== Rattus norvegicus Qsox2 Sulfhydryl oxidase ==

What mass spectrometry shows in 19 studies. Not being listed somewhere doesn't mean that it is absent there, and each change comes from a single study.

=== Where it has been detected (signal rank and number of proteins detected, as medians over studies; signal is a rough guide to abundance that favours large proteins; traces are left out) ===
prostate; rank 730 of 3900 (1 study)
RCS cells; rank 690 of 3400 (1 study)
submandibular gland; rank 1400 of 4700 (1 study)
R28 cells; rank 1400 of 4200 (1 study)
INS-1E cells; rank 2500 of 10000 (1 study)
cultured neuronal cells; rank 2200 of 6300 (1 study)
neurointermediate lobe of pituitary; rank 2500 of 7400 (2 studies, 1900 to 3100)
INS-1 cells; rank 2200 of 5000 (1 study)
bone marrow mesenchymal stromal cells; rank 2800 of 7300 (1 study)
ovary; rank 1600 of 2300 (1 study)
cardiac fibroblasts; rank 1800 of 2800 (1 study)
astrocytes; rank 2300 of 3700 (1 study)
testis; rank 3600 of 5600 (1 study)
glomerulus; rank 3900 of 6200 (1 study)

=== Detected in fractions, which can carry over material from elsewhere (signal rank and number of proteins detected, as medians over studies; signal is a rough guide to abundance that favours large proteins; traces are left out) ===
L6 myoblasts, membranes; rank 990 of 6200 (1 study)
INS-1E cells, membranes; rank 1300 of 9300 (1 study)
liver, microsomes; rank 1400 of 5400 (1 study)

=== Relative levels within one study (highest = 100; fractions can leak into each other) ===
fractions of INS-1E cells: membranes 100, whole 45, nucleus 23, cytoplasm 4

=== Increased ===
Tbx18 transduction vs GFP transduction [neonatal rat ventricular myocytes in culture]: 1.4× (n=5)

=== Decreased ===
angiotumoroid (tumor cells plus microvascular fragments) vs tumor cell spheroid [angiotumoroids of primary rat breast tumor cells co-cultured with adipose-derived microvascular fragments in low-attachment culture vs spheroids of primary rat breast tumor cells grown in low-attachment culture]: 1.7× (n=4)
1 day of differentiation vs undifferentiated myoblasts [membrane-enriched fraction of rat L6 myoblast cell line differentiated into myotubes]: 1.4× (n=3)
3 days of differentiation vs undifferentiated myoblasts [membrane-enriched fraction of rat L6 myoblast cell line differentiated into myotubes]: 2.4× (n=3)
7-day myotubes vs undifferentiated myoblasts [membrane-enriched fraction of rat L6 myoblast cell line differentiated into myotubes]: 3.3× (n=3)

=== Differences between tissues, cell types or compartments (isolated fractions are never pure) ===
cytoplasm vs total lysate [Rattus norvegicus INS-1E cells]: 16× lower (n=3)
membrane fraction vs total lysate [Rattus norvegicus INS-1E cells]: 1.7× higher (n=3)
nucleus vs total lysate [Rattus norvegicus INS-1E cells]: 1.9× lower (n=3)